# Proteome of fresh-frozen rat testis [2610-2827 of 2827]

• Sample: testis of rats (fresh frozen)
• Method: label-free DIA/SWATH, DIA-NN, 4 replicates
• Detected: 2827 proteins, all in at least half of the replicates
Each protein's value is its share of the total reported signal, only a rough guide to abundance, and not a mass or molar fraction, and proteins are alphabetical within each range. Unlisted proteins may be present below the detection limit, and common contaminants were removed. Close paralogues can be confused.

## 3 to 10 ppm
• A0JPQ1, Uncharacterized protein C7orf57 homolog
• A2m, Alpha-2-macroglobulin
• Abcb1, ATP-dependent translocase ABCB1
• Acsl4, Long-chain-fatty-acid--CoA ligase 4
• Adgrg1, Adhesion G-protein coupled receptor G1
• Alcam, CD166 antigen
• Aldh1a3, Retinaldehyde dehydrogenase 3
• Alkbh5, RNA demethylase ALKBH5
• Ap3m2, AP-3 complex subunit mu-2
• App, Amyloid-beta precursor protein
• As3mt, Arsenite methyltransferase
• Atat1, Alpha-tubulin N-acetyltransferase 1
• Bop1, Ribosome biogenesis protein BOP1
• Bst2, Bone marrow stromal antigen 2
• Camk1, Calcium/calmodulin-dependent protein kinase type 1
• Capn3, Calpain-3
• Cd151, CD151 antigen
• Cd48, CD48 antigen
• Cd99l2, CD99 antigen-like protein 2
• Cfap206, Cilia- and flagella-associated protein 206
• Cfi, Complement factor I
• Chchd4, Mitochondrial intermembrane space import and assembly protein 40
• Chd8, Chromodomain-helicase-DNA-binding protein 8
• Clip2, CAP-Gly domain-containing linker protein 2
• Cmss1, Protein CMSS1
• Cmtr1, Cap-specific mRNA (nucleoside-2'-O-)-methyltransferase 1
• Cnot11, CCR4-NOT transcription complex subunit 11
• Col2a1, Collagen alpha-1(II) chain
• Commd3, COMM domain-containing protein 3
• Crbn, Protein cereblon
• Creb1, Cyclic AMP-responsive element-binding protein 1
• Creld1, Protein disulfide isomerase Creld1
• Crnkl1, Crooked neck-like protein 1
• Csdc2, Cold shock domain-containing protein C2
• Cspg4, Chondroitin sulfate proteoglycan 4
• Ctss, Cathepsin S
• Cxadr, Coxsackievirus and adenovirus receptor homolog
• Cygb, Cytoglobin
• Cyp2a2, Cytochrome P450 2A2
• Dars2, Aspartate--tRNA ligase, mitochondrial
• Ddc, Aromatic-L-amino-acid decarboxylase
• Decr2, Peroxisomal 2,4-dienoyl-CoA reductase [(3E)-enoyl-CoA-producing]
• Dhx40, Probable ATP-dependent RNA helicase DHX40
• Dnajc5, DnaJ homolog subfamily C member 5
• Elavl4/Elavl2, ELAV-like protein 4
• Emd, Emerin
• Epb41l5, Band 4.1-like protein 5
• Epdr1, Mammalian ependymin-related protein 1
• Epm2a, Laforin
• Fam210a, Protein FAM210A
• Fam234a, Protein FAM234A
• Fcer1g, High affinity immunoglobulin epsilon receptor subunit gamma
• Fcgrt, IgG receptor FcRn large subunit p51
• Fkbpl, FK506-binding protein-like
• Glmp, Glycosylated lysosomal membrane protein
• Glrx2, Glutaredoxin-2, mitochondrial
• GLTP, Glycolipid transfer protein
• Gnmt, Glycine N-methyltransferase
• Golph3l/Golph3, Golgi phosphoprotein 3-like
• Gpn2, GPN-loop GTPase 2
• Hace1, E3 ubiquitin-protein ligase HACE1
• Hax1, HCLS1-associated protein X-1
• Hspb8, Heat shock protein beta-8
• Impdh1, Inosine-5'-monophosphate dehydrogenase 1
• Ints14, Integrator complex subunit 14
• Iqcf3, IQ domain-containing protein F3
• Iqsec3, IQ motif and SEC7 domain-containing protein 3
• Isy1, Pre-mRNA-splicing factor ISY1 homolog
• Itm2c, Integral membrane protein 2C
• Itpr3, Inositol 1,4,5-trisphosphate-gated calcium channel ITPR3
• Jmjd6, Bifunctional arginine demethylase and lysyl-hydroxylase JMJD6
• Kank2, KN motif and ankyrin repeat domain-containing protein 2
• Kat7, Histone acetyltransferase KAT7
• Kazn, Kazrin
• Kif1c, Kinesin-like protein KIF1C
• Klkb1, Plasma kallikrein
• Lgals8, Galectin-8
• Lifr, Leukemia inhibitory factor receptor
• Lrrc8a, Volume-regulated anion channel subunit LRRC8A
• Lxn, Latexin
• Lyn, Tyrosine-protein kinase Lyn
• Madd, MAP kinase-activating death domain protein
• Maea, E3 ubiquitin-protein transferase MAEA
• Magi2, Membrane-associated guanylate kinase, WW and PDZ domain-containing protein 2
• Map2k1, Dual specificity mitogen-activated protein kinase kinase 1
• Mapre2, Microtubule-associated protein RP/EB family member 2
• Mbl1, Mannose-binding protein A
• Med23, Mediator of RNA polymerase II transcription subunit 23
• Mlst8, Target of rapamycin complex subunit LST8
• Mrpl14, Large ribosomal subunit protein uL14m
• Mrpl17, Large ribosomal subunit protein bL17m
• Mrpl2, Large ribosomal subunit protein uL2m
• Mrpl22, Large ribosomal subunit protein uL22m
• Mrpl3, Large ribosomal subunit protein uL3m
• Mrpl46, Large ribosomal subunit protein mL46
• Mrpl9, Large ribosomal subunit protein bL9m
• Mrps25, Small ribosomal subunit protein mS25
• Mrps7, Small ribosomal subunit protein uS7m
• Mrrf, Ribosome-recycling factor, mitochondrial
• Ncald, Neurocalcin-delta
• Ncdn, Neurochondrin
• Ndel1, Nuclear distribution protein nudE-like 1
• Neo1, Neogenin
• Neu1, Sialidase-1
• Nexn, Nexilin
• Nherf2, Na(+)/H(+) exchange regulatory cofactor NHE-RF2
• Nip7, 60S ribosome subunit biogenesis protein NIP7 homolog
• Nup210, Nuclear pore membrane glycoprotein 210
• P80349, Fuctinin-3
• Paip2, Polyadenylate-binding protein-interacting protein 2
• Pars2, Probable proline--tRNA ligase, mitochondrial
• Pawr, PRKC apoptosis WT1 regulator protein
• Pbld, Phenazine biosynthesis-like domain-containing protein
• Pck1, Phosphoenolpyruvate carboxykinase, cytosolic [GTP]
• Pclo, Protein piccolo
• Pdcl, Phosducin-like protein
• Pde12, 2',5'-phosphodiesterase 12
• Pes1, Pescadillo homolog
• Pf4, Platelet factor 4
• Pip5k1a, Phosphatidylinositol 4-phosphate 5-kinase type-1 alpha
• Plaat3, Phospholipase A and acyltransferase 3
• Pld3, 5'-3' exonuclease PLD3
• Plod3, Multifunctional procollagen lysine hydroxylase and glycosyltransferase LH3
• Plppr4, Phospholipid phosphatase-related protein type 4
• Pold2, DNA polymerase delta subunit 2
• Polr3c, DNA-directed RNA polymerase III subunit RPC3
• Ppm1h, Protein phosphatase 1H
• Ppp1r11, E3 ubiquitin-protein ligase PPP1R11
• Prkcg, Protein kinase C gamma type
• Prkci, Protein kinase C iota type
• Prx, Periaxin
• Psmd10, 26S proteasome non-ATPase regulatory subunit 10
• Ptgds, Prostaglandin-H2 D-isomerase
• Ptgfrn, Prostaglandin F2 receptor negative regulator
• Ptpra, Receptor-type tyrosine-protein phosphatase alpha
• Ptprf, Receptor-type tyrosine-protein phosphatase F
• Rabggtb, Geranylgeranyl transferase type-2 subunit beta
• Ralgapa1, Ral GTPase-activating protein subunit alpha-1
• Scaf4, SR-related and CTD-associated factor 4
• Sdad1, Protein SDA1 homolog
• Septin5, Septin-5
• Sgip1, SH3-containing GRB2-like protein 3-interacting protein 1
• Shank1, SH3 and multiple ankyrin repeat domains protein 1
• Shank3, SH3 and multiple ankyrin repeat domains protein 3
• Shoc2, Leucine-rich repeat protein SHOC-2
• Slc13a2, Solute carrier family 13 member 2
• Slc1a3, Excitatory amino acid transporter 1
• Slc22a5, Organic cation/carnitine transporter 2
• Slc25a51, Mitochondrial nicotinamide adenine dinucleotide transporter SLC25A51
• Slc27a5, Long-chain fatty acid transport protein 5
• Slc44a2, Choline transporter-like protein 2
• Slc4a3, Anion exchange protein 3
• Slc4a7, Sodium bicarbonate cotransporter 3
• Snx17, Sorting nexin-17
• Sod3, Extracellular superoxide dismutase [Cu-Zn]
• Spmap2, Sperm microtubule associated protein 2
• Sqstm1, Sequestosome-1
• Srgap2, SLIT-ROBO Rho GTPase-activating protein 2
• Stambp, STAM-binding protein
• Stat5b, Signal transducer and activator of transcription 5B
• Steap4, Metalloreductase STEAP4
• Surf1, Surfeit locus protein 1
• Taf6, Transcription initiation factor TFIID subunit 6
• Taok1, Serine/threonine-protein kinase TAO1
• Them6, Protein THEM6
• Tmem214, Transmembrane protein 214
• Tmem245, Transmembrane protein 245
• Tppp3, Tubulin polymerization-promoting protein family member 3
• Trmt10c, tRNA methyltransferase 10 homolog C
• Ttc9c, Tetratricopeptide repeat protein 9C
• Uck2, Uridine-cytidine kinase 2
• Ufsp2, Ufm1-specific protease 2
• Uqcc3, Ubiquinol-cytochrome-c reductase complex assembly factor 3
• Vps35l, VPS35 endosomal protein-sorting factor-like
• Vps50, Syndetin
• Vwa1, von Willebrand factor A domain-containing protein 1
• Wdr44, WD repeat-containing protein 44
• Wdr91, WD repeat-containing protein 91
• Yars2, Tyrosine--tRNA ligase, mitochondrial
• Yy2, Transcription factor YY2

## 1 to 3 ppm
• Abcd2, ATP-binding cassette sub-family D member 2
• Abhd1, Protein ABHD1
• Adnp, Activity-dependent neuroprotector homeobox protein
• Aebp1, Adipocyte enhancer-binding protein 1
• Arhgap44, Rho GTPase-activating protein 44
• Arrb1, Beta-arrestin-1
• Brix1, Ribosome biogenesis protein BRX1 homolog
• Bysl, Bystin
• Caskin1, Caskin-1
• Ccdc51, Mitochondrial potassium channel
• Cdk4, Cyclin-dependent kinase 4
• Dusp29, Dual specificity phosphatase 29
• Grk2, Beta-adrenergic receptor kinase 1
• Hgh1, Protein HGH1 homolog
• Icam1, Intercellular adhesion molecule 1
• Idnk, Probable gluconokinase
• Itpr2, Inositol 1,4,5-trisphosphate-gated calcium channel ITPR2
• Kif22, Kinesin-like protein KIF22
• Kif5c, Kinesin heavy chain isoform 5C
• Mcmbp, Mini-chromosome maintenance complex-binding protein
• Mt-nd4, NADH-ubiquinone oxidoreductase chain 4
• Orc3, Origin recognition complex subunit 3
• P33monox, Putative monooxygenase p33MONOX
• Prkaa1, 5'-AMP-activated protein kinase catalytic subunit alpha-1
• Rgs12, Regulator of G-protein signaling 12
• Rilpl1, RILP-like protein 1
• Rnase4, Ribonuclease 4
• Rnf181, E3 ubiquitin-protein ligase RNF181
• Rph3a, Rabphilin-3A
• Sdc4, Syndecan-4
• Tap1, Antigen peptide transporter 1
• Tfb1m, Dimethyladenosine transferase 1, mitochondrial
• Tfr2, Transferrin receptor protein 2
• Tox4, TOX high mobility group box family member 4

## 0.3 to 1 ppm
• Med22, Mediator of RNA polymerase II transcription subunit 22
• Smpdl3a, Cyclic GMP-AMP phosphodiesterase SMPDL3A

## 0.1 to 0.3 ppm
• Arhgap24, Rho GTPase-activating protein 24
• Pcolce, Procollagen C-endopeptidase enhancer 1